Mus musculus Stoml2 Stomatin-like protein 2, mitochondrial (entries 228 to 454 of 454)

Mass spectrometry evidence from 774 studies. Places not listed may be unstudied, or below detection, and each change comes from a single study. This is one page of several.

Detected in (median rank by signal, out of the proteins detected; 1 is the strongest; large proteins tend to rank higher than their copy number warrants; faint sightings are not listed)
left ventricle: rank 1800 of 4900 (4 studies, 950 to 2000)
cortical GFP-negative cells: rank 1600 of 3900 (2 studies, 1300 to 1900)
monocytic MDSCs: rank 1100 of 1900 (1 study)
colon enterocytes: rank 980 of 1500 (1 study)
pancreatic epithelial cells: rank 1900 of 5400 (1 study)
liver endothelial cells: rank 1600 of 4100 (1 study)
intestinal crypts: rank 1600 of 3800 (2 studies, 710 to 2400)
renal proximal tubule cells: rank 1200 of 2000 (1 study)
skeletal muscle: rank 1600 of 3700 (12 studies, middle half 1400 to 1900)
alveolar macrophages: rank 1600 of 4000 (1 study)
cecal submucosal edema: rank 1200 of 2100 (1 study)
forepaw: rank 1500 of 3500 (1 study)
corpus callosum: rank 1900 of 5100 (2 studies, 1800 to 2000)
cortical thymic epithelial cells: rank 1400 of 2900 (1 study)
podocytes: rank 1600 of 3500 (1 study)
kidney abscess (Mus musculus with Staphylococcus aureus): rank 1200 of 2100 (1 study)
AML12 cells: rank 1700 of 4100 (3 studies, 1500 to 2500)
aortic root: rank 1300 of 2400 (1 study)
muscle satellite cells: rank 1400 of 2700 (1 study)
glomerular endothelial cells: rank 1700 of 4000 (1 study)
T-cell blasts: rank 1700 of 4100 (1 study)
testis: rank 1900 of 5200 (9 studies, middle half 1800 to 2600)
naive CD4+ T cells: rank 1700 of 3800 (3 studies, 1000 to 1900)
reprogrammed hepatocytes: rank 1700 of 3800 (1 study)
prefrontal cortex: rank 2000 of 5600 (4 studies, 1800 to 2200)
intestine: rank 2100 of 6000 (4 studies, 1300 to 2200)
spleen T cells: rank 1600 of 3300 (1 study)
aorta: rank 1800 of 4200 (2 studies, 1700 to 1900)
dorsal root ganglion macrophages: rank 1200 of 1900 (1 study)
sublingual gland: rank 1700 of 3900 (1 study)
abscess interface (Mus musculus with Staphylococcus aureus): rank 1300 of 2200 (1 study)
spinal cord neural stem cells: rank 2100 of 5400 (1 study)
lung tumor: rank 2000 of 5000 (2 studies, 1800 to 2200)
tibialis anterior muscle: rank 1600 of 3000 (1 study)
glomeruli: rank 2800 of 9700 (1 study)
prostate: rank 1600 of 3100 (2 studies)
cerebral cortex: rank 2000 of 5000 (13 studies, middle half 1600 to 2400)
B cells: rank 2300 of 6000 (3 studies, 1300 to 2300)
submandibular gland: rank 1800 of 3900 (1 study)
inhibitory forebrain neurons: rank 1800 of 3800 (1 study)
alveolar type 2 cells: rank 1800 of 3700 (1 study)
small cell lung cancer cells: rank 2300 of 5700 (1 study)
lung neutrophils: rank 1900 of 4000 (2 studies, 1800 to 2000)
muscle stem cells: rank 2300 of 5900 (2 studies, 1800 to 2800)
hypothalamus: rank 2400 of 6300 (5 studies, 1900 to 3100)
bone marrow pro/pre-B cells: rank 2000 of 4200 (1 study)
spinal cord stem cell cultures: rank 2200 of 4900 (1 study)
blood basophils: rank 1900 of 3700 (1 study)
B16 cells: rank 2300 of 5600 (1 study)
lung adenocarcinoma cells: rank 2300 of 5500 (1 study)
cortex: rank 2300 of 5400 (2 studies, 1500 to 3100)
hippocampal CA pyramidal cell layer: rank 1900 of 3800 (1 study)
bone marrow neutrophils: rank 2000 of 4100 (2 studies, 1800 to 2300)
nucleus accumbens: rank 2300 of 5400 (1 study)
forebrain excitatory neurons: rank 2200 of 4700 (1 study)
cortico-hippocampal neurons: rank 2000 of 3800 (1 study)
forearm bone: rank 2600 of 6400 (1 study)
subcutaneous white adipose tissue: rank 2600 of 6100 (3 studies, 1600 to 2700)
pelvis: rank 2600 of 6100 (1 study)
femur: rank 2700 of 6200 (1 study)
dentate gyrus granule cell layer: rank 2100 of 3700 (1 study)
left atrium: rank 2500 of 5300 (2 studies, 1600 to 3400)
lens: rank 2000 of 3200 (1 study)
liver sinusoidal endothelial cells: rank 2900 of 6500 (1 study)
skin: rank 1900 of 2700 (3 studies, 1200 to 1900)
forebrain: rank 3100 of 7600 (1 study)
thoracic aorta: rank 3200 of 7900 (1 study)
Paneth cells: rank 2500 of 4600 (1 study)
Paneth cells (Mus musculus with Salmonella enterica): rank 2500 of 4600 (1 study)
bone marrow inflammatory monocytes: rank 3100 of 6700 (1 study)
round spermatids: rank 3000 of 6100 (2 studies, 2500 to 3500)
calvaria: rank 2700 of 4600 (1 study)
skin fibroblasts: rank 3000 of 5400 (1 study)
kidney glomerulus: rank 4000 of 8800 (1 study)
lineage-negative bone marrow cells: rank 2700 of 4000 (1 study)
blood myeloid cells: rank 3400 of 6000 (1 study)
hippocampal graft (Homo sapiens with Mus musculus): rank 4700 of 7600 (1 study)
mammary xenograft tumor (Homo sapiens with Mus musculus): rank 5500 of 8300 (1 study)

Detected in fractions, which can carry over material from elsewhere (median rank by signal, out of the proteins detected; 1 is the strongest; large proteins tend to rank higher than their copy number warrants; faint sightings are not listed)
prostate dorsolateral lobe, extracellular matrix: rank 120 of 1200 (1 study)
C2C12 cells, nucleus: rank 290 of 5800 (1 study)
spleen, integral membranes: rank 210 of 2200 (1 study)
embryonic stem cells, nucleus: rank 390 of 6700 (1 study)
GT1-7 cells, mitochondria: rank 300 of 3400 (1 study)
macrophages, ribosomes: rank 230 of 1400 (1 study)
stem cells, chromatin: rank 400 of 4300 (1 study)
GT1-7 cells, light organelle pellet: rank 400 of 3500 (1 study)
hippocampus, autophagic vesicles: rank 300 of 1800 (1 study)
brown adipocytes, mitochondria: rank 400 of 3200 (1 study)
bone marrow, membranes: rank 650 of 8500 (1 study)
prefrontal cortex, synaptic membranes: rank 400 of 3100 (1 study)
neocortex, 80S ribosomes: rank 350 of 2200 (1 study)
small intestinal epithelial cells, membranes: rank 600 of 6400 (1 study)
frontal cortex, synaptosomes: rank 440 of 3000 (1 study)
intestinal organoids, mitochondria: rank 430 of 2700 (1 study)
skeletal muscle, mitochondria: rank 270 of 1000 (1 study)
brown adipose tissue, mitochondria: rank 290 of 1100 (6 studies, 220 to 530)
liver, mitochondria: rank 360 of 1600 (5 studies, 240 to 400)
kidney, mitochondria: rank 360 of 1600 (1 study)
neocortex, polysomes: rank 430 of 2000 (1 study)
lung, integral membranes: rank 450 of 2200 (1 study)
brain, mitochondria: rank 480 of 2400 (3 studies, 280 to 600)
urinary bladder, integral membranes: rank 430 of 1800 (1 study)
pancreas, soluble fraction: rank 650 of 4000 (1 study)
kidney tubular epithelial cells, mitochondria: rank 380 of 1400 (1 study)
kidney, integral membranes: rank 440 of 1700 (1 study)
heart, mitochondria: rank 380 of 1300 (5 studies, 270 to 550)
splenic dendritic cells, intracellular compartment: rank 410 of 1500 (1 study)
liver, nuclear extract: rank 870 of 6500 (1 study)
brain microvessels, microvascular fragments: rank 1100 of 9100 (1 study)
embryonic fibroblasts, membranes: rank 710 of 3700 (1 study)
bone marrow-derived dendritic cells, phagosomes: rank 570 of 2300 (1 study)
forebrain, integral membranes: rank 540 of 1900 (1 study)
intestine, integral membranes: rank 540 of 1900 (1 study)
retina photoreceptor segments, photoreceptor segments: rank 680 of 3000 (1 study)
brain and spinal cord, myelin: rank 840 of 4400 (1 study)
heart, membranes: rank 790 of 3800 (2 studies, 770 to 800)
liver, cytoplasm: rank 1000 of 6600 (1 study)
brain, membranes: rank 810 of 3900 (3 studies, 790 to 890)
primary hepatocytes, insoluble fraction: rank 610 of 2200 (1 study)
kidney, nuclear extract: rank 1100 of 7200 (1 study)
hepatic stellate cells, membranes: rank 840 of 3900 (1 study)
cerebellum, synaptic membranes: rank 750 of 3000 (1 study)
hippocampus, synaptic membranes: rank 740 of 2900 (1 study)
hippocampus, FACS-sorted mossy fiber synaptosomes: rank 720 of 2400 (1 study)
striatum, synaptic membranes: rank 810 of 3000 (1 study)
embryonic stem cells, nuclear extract: rank 950 of 3800 (1 study)
striatum, synaptosomes: rank 1000 of 4300 (2 studies, 170 to 1900)
C2C12 cells, cytoplasm: rank 1300 of 6900 (1 study)
lung, nuclear extract: rank 1400 of 7400 (1 study)
hippocampus, synaptosomes: rank 1100 of 4800 (5 studies, 290 to 1400)
cerebral cortex, synaptosomes: rank 1300 of 6400 (2 studies, 1000 to 1600)
retina outer nuclear layer, outer nuclear layer: rank 940 of 3200 (1 study)
retina, membranes: rank 1100 of 4200 (1 study)
pluripotent stem cells, chromatin: rank 1300 of 5600 (1 study)
cortical neuron soma, soma: rank 1300 of 5800 (1 study)
mesothelial cells, membranes: rank 1400 of 6000 (1 study)
cerebral cortex, synaptoneurosomes: rank 2000 of 8600 (1 study)

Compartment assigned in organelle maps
mitochondrion: cortical neurons, liver, E14TG2a cells, RAW264.7 cells

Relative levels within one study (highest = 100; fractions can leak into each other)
brown adipose tissue mitochondria 100, liver mitochondria 84, kidney mitochondria 53, heart mitochondria 29
kidney 100, lung 69, thymus 55, spleen 30
BV-2 cells 100, cultured microglia 44, microglia 32
heart 100, liver 91, kidney 84, small intestine 78, down to lung 36
dorsal spinal cord 100, dorsal root ganglion 82, paw skin 60, sciatic nerve 38
fractions of 4T1 cells: blebbisomes 100, motile vesicles 90, 2800 g pellet 63, large extracellular vesicles 13, down to small extracellular vesicles 1

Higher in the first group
primary B cells from mouse lymph nodes, activated in culture | LPS + IL-4 stimulation vs naive | 1.8× (n=3)
B cells purified from lymph nodes of adult C57BL/6 mice | anti-CD40 + IL-4 (40 h) vs naive | 1.5× (n=3)
B cells purified from lymph nodes of adult C57BL/6 mice | anti-IgM + anti-CD40 + IL-4 (40 h) vs naive | 1.6× (n=3)
B cells purified from lymph nodes of adult C57BL/6 mice | anti-IgM + IL-4 (40 h) vs naive | 1.5× (n=3)
crude mitochondrial fraction from brown adipose tissue of adult mice | cold (6 °C) for 3 days vs thermoneutrality (30 °C) | 1.5× (n=3)
crude mitochondrial fraction from brown adipose tissue of adult mice | cold (6 °C) for 7 days vs thermoneutrality (30 °C) | 2× (n=3)
brown adipose tissue of adult mice | germline Ucp1 knockout vs wild type | 1.7× (n=8)
brown adipose tissue of mice | 12 weeks high-fat diet vs chow diet, in wild type | 1.9× (n=4)
primary CD4+ T cells from mice transduced with an empty vector | CD3/CD28 activation for 24 h vs non-stimulated, empty vector | 1.5× (n=4)
primary CD4+ T cells from mice transduced with an empty vector | CD3/CD28 activation for 48 h vs non-stimulated, empty vector | 1.6× (n=4)
CD8+ T cells from wild-type mice | CD3/CD28 stimulation for 48 h vs not stimulated, Foxk1 knockout | 1.9× (n=4)
mouse embryonic fibroblasts and early iPSC colonies during reprogramming with Yamanaka factors | CYLD-deficient vs wild-type, day 3 of reprogramming | 1.5× (n=3)
mouse embryonic fibroblasts and early iPSC colonies during reprogramming with Yamanaka factors | CYLD-deficient vs wild-type, day 4 of reprogramming | 1.7× (n=3)
immortalized mouse embryonic fibroblasts | Clpp knockout plus Lonp1 knockdown vs control | 1.5× (n=3)
gastrocnemius muscle of adult male mice | COX10 knockout vs wild type | 2.7× (n=3)
ultrapure mitochondria isolated from hearts of 11-week-old mice | Ssbp1 knockout vs control | 3.8× (n=5)
ultrapure mitochondria isolated from hearts of 17-week-old mice | Ssbp1 knockout vs control | 3.2× (n=5)
heart of young mice | cardiac-specific Cox10 knockout vs wild type | 1.8× (n=5)
Percoll-purified mitochondria from hearts of mice | Polrmt knockout vs control | 3.7× (n=9)
Percoll-purified mitochondria from hearts of mice | Tfam knockout vs control | 7.7× (n=2)
Percoll-purified mitochondria from hearts of mice | Mterf4 knockout vs control | 9.3× (n=4)
Percoll-purified mitochondria from hearts of mice | Lrpprc knockout vs control | 5.3× (n=3); this study has 2 more such comparisons
left ventricular heart tissue of mice with cardiomyocyte-selective Rhot1/2 deletion or controls | cardiomyocyte Rhot1/2 knockout vs control, at 4 weeks of age | 1.7× (n=6)
hippocampus of 10-week-old male mice | CMTR1 conditional knockout (Emx1-Cre) vs wild type | 1.4× (n=4)
mouse HL-1 cardiomyocyte cells | hypoxia (10% O2) 48 h vs normoxia | 1.5× (n=3)
whole lenses of postnatal day 30 C57BL/6J mice vs whole lenses of postnatal day 1 C57BL/6J mice | postnatal day 30 vs postnatal day 1, wild type | 1.6× (n=3)
liver of male C57BL/6 mice | NPLC0393 vs no NPLC0393, both with CCl4 | 1.3× (n=3)
liver tissue of adult male C57BL/6N mice on a chow diet | IMT vs vehicle, both on a chow diet | 1.5× (n=3)
liver tissue of adult male C57BL/6N mice on a high-fat diet | IMT vs vehicle, both on a high-fat diet | 1.8× (n=3)
ultrapure mitochondria isolated from liver of adult male C57BL/6N mice on a chow diet | IMT vs vehicle, both on a chow diet | 1.6× (n=3)
ultrapure mitochondria isolated from liver of adult male C57BL/6N mice on a high-fat diet | IMT vs vehicle, both on a high-fat diet | 1.8× (n=3)
liver of mice | liver-specific Lonp1 knockout vs wild type | 2.8× (n=3)
naive CD4+ T cells purified from spleens of mice | 24 h activation with anti-CD3/CD28 vs resting, young mice | 1.7× (n=3)
mouse NIH-3T3 fibroblasts | valinomycin with oleic acid vs valinomycin alone | 5.6× (n=3)
primary hepatocytes isolated from liver of adult male C57BL/6NTac mice and 2D-cultured vs liver of adult male C57BL/6NTac mice | 24 h 2D culture of primary hepatocytes vs whole liver | 4.2× (n=8)
YFP-high sorted Purkinje neurons of mice | Mfn2 knockout vs control, at 8 weeks | 1.9× (n=3)
subcutaneous white adipose tissue of male C57BL/6J mice | cold (5 °C) vs thermoneutral (30 °C), 3 weeks | 2× (n=5)
testis of 11-month-old male mice | human aromatase overexpression (AROM+) vs wild type | 2× (n=3)
testes of adult mice | Mov10l1 conditional knockout vs littermate control | 1.6× (n=5)

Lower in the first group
membrane fraction of bone marrow cells from INR leukemic mice co-cultured with bone marrow endothelial cells | Compound 27 Elovl1 inhibitor (7 days) vs vehicle | 2× (n=3)
cerebellum of adult mice | insulin glargine vs vehicle, in Atm knockout | 1.6× (n=3)
in vitro activated cytotoxic T lymphocytes from mouse, maintained in IL-2 | Usp30 knockout vs wild type, IL-2 maintained | 4.1× (n=4)
in vitro activated cytotoxic T lymphocytes from mouse, maintained in IL-2 | Usp30 knockout vs wild type, both restimulated with anti-CD3 for 4.5 h | 3.7× (n=4)
in vitro activated cytotoxic T lymphocytes from mouse, maintained in IL-2 | Usp30 knockout vs wild type, both restimulated with anti-CD3 for 4.5 h plus cycloheximide | 4.6× (n=4)
ribosome-associated proteins enriched by RAPIDASH from mouse E14 embryonic stem cells vs ribosome-containing sucrose cushion pellet from mouse E14 embryonic stem cells | RAPIDASH eluate vs sucrose cushion pellet | 1.3× (n=3)
epididymal visceral white adipose tissue of mice | 4 weeks high-fat diet then 4 weeks chow vs 8 weeks regular chow | 1.8× (n=5)
immortalized bone-marrow-derived macrophages from mice | extracellular Kdo2-lipid A (1 ng/mL, 24 h) vs untreated | 1.9× (n=3)
immortalized bone-marrow-derived macrophages from mice | Pam3CSK4 priming then transfected lipid IVa vs untreated | 2.7× (n=3)
kidney of adult mice | unilateral ureteral obstruction vs sham operation | 1.7× (n=5)
quiescent primary lung fibroblasts from mice, grown to confluence in culture | 450 mOsm/l medium vs 350 mOsm/l control, both at 37 °C | 1.3× (n=2)
mouse MH22a hepatoma cells | tirapazamine-resistant subline (kept in 5 µM tirapazamine) vs parental line | 1.3× (n=3)
mouse NIH-3T3 fibroblasts | valinomycin vs vehicle | 12× (n=3)
mouse NIH/3T3 fibroblasts | cycloheximide vs control | 1.5× (n=4)
sorted male germ cells from mouse testis | early diplotene vs late pachytene spermatocytes | 1.7× (n=3)

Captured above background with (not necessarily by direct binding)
immunoprecipitates from brain hemispheres of newborn (P0) mice | anti-MYT1L pull-down vs IgG control, in heterozygous Myt1l mutant mice | 2.2× (n=3)
APEX2 proximity-labelling streptavidin pull-downs from mouse C2C12 myoblasts | Twinkle-APEX2 vs empty vector | quantified only in Twinkle-APEX2 (n=3)
APEX2 proximity-labelling streptavidin pull-downs from mouse C2C12 myoblasts | Twinkle-K320E-APEX2 vs empty vector | quantified only in K320E-APEX2 (n=3)
BiCAP GFP-trap pull-downs of FAM134B1-Venus fragment complexes from C2C12 myotubes | doxycycline-induced V2 complementation vs no doxycycline | 2.3× (n=4)
BiCAP GFP-trap pull-downs of FAM134B1-Venus fragment complexes from C2C12 myotubes | FAM134B1/FAM134B2 complex pull-down vs uninduced control | 2.3× (n=4)
Strep-Tactin pull-downs from short-term expanded primary CD4+ T cells of mice | CD5-OST pull-down vs wild-type control pull-down, anti-CD3 and anti-CD4 stimulation for 120 s | 4.3× (n=3)
streptavidin pull-downs of biotinylated proteins from cultured mouse embryonic cortical neurons | Myc-BirA*-TRIM9 deltaRING pull-down vs Myc-BirA* alone | 3.6× (n=2)
co-immunoprecipitates from cultured mouse hippocampal neurons (DIV 20) | alpha-adducin pull-down vs control IgG | quantified only in adducin bait (n=2)
anti-FLAG pull-downs from mouse embryonic fibroblasts | HDAC1-FLAG pull-down vs control pull-down | 2.5× (n=4)
anti-FLAG pull-downs from hippocampus of P150 mice | PSD95-FLAG pull-down vs no-FLAG control | quantified only in P150 hippocampus WT (n=3)
ChIP pull-downs of crosslinked chromatin from mouse liver | TRF2 ChIP vs IgG ChIP | 2.7× (n=4)
RIME antibody pull-downs from mouse Neuro-2a cells | anti-ARGLU1 pull-down vs IgG, both dexamethasone-treated | 9.7× (n=2)
anti-HA pull-downs from mouse N2a cells stably expressing HA-FLAG-tagged proteins | HA-FLAG-CCNF pull-down vs HA-FLAG-TBC1D7 pull-down | 2.2× (n=3)
antibody-guided proximity-labeling pull-downs from mouse RAW264.7 macrophage cells | SSBP1 antibody vs PABPC1 antibody | 2.7× (n=3)

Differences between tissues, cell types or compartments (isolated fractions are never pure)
extracellular vesicles from mouse 4T1 breast cancer cells | MoVes vs small EVs | 220× higher (n=3)
extracellular vesicles from mouse 4T1 breast cancer cells | MoVes vs large EVs | 5.6× higher (n=3)
Mus musculus | brain capillary fraction vs whole brain lysate | 2.1× higher (n=4)
Mus musculus | isolated brain endothelial cells vs full brain tissue | 1.8× higher (n=4)
Mus musculus mitochondria | heart vs brown adipose tissue | 2.7× lower (n=5)
Mus musculus mitochondria | heart vs skeletal muscle mitochondria, fed | 3.1× lower (n=5)
Mus musculus nuclear extract | kidney vs liver, ZT10 | 1.7× lower (n=3)
Mus musculus mitochondria | liver vs heart | 2.6× higher (n=5)
Mus musculus | liver vs brain | 1.5× higher (n=2)
Mus musculus | liver vs brain | 1.3× higher (n=2)
Mus musculus | lung vs kidney | 1.6× lower (n=3)
Mus musculus nuclear extract | lung vs liver, ZT7 | 2.7× higher (n=3)
Mus musculus | mesangial cells vs endothelial cells | 1.7× higher (n=5)
Mus musculus | outer nuclear layer vs photoreceptor segments, in control mice | 1.7× lower (n=6)
Mus musculus T-cell blasts | exosomes vs parental cell lysate | 20× lower (n=3)